## FBXO21, YccV-like domain-containing protein, Gallus gallus

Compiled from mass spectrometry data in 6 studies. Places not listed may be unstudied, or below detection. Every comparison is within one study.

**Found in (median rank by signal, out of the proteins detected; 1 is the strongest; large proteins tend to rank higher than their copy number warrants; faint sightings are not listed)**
* brain | #3000 of 6300 (1 study)
* DT40 cells | #2900 of 5100 (2 studies, 2500 to 3400)
* bursa of Fabricius (Gallus gallus with Reticuloendotheliosis virus) | #3800 of 5600 (1 study)
* chondrogenic micromass culture | #4000 of 5900 (1 study)

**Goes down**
* day 15 vs day 1 of chondrogenic culture [chondrogenic micromass cultures from chicken embryonic limb bud chondroprogenitor cells]: 1.7-fold (n=3)

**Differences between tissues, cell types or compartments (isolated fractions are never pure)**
* migrasomes (collagen) vs cell body [Gallus gallus embryo cells]: 1.4-fold lower (n=3)
* migrasomes (trypsin) vs cell body [Gallus gallus embryo cells]: 1.6-fold lower (n=2)